**Leu-Ala**

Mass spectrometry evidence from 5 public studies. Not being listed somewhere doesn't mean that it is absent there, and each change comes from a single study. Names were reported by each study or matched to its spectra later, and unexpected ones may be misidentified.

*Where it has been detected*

• liver (Homo sapiens)  1 study
• blood serum (Homo sapiens)  1 study
• blood plasma (Mus musculus)  1 study
• feces (Mus musculus)  1 study
• CD8+ T cells (Mus musculus)  1 study

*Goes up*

• feces of female C57BL/6J mice bearing subcutaneous tumors; grain-based chow vs low-fiber purified diet, both with anti-PD-1: 1.6× (n=6)
• feces of female C57BL/6J mice bearing subcutaneous tumors; high-cellulose purified diet with 8% inulin vs low-fiber purified diet, both with anti-PD-1: 2.2× (n=6)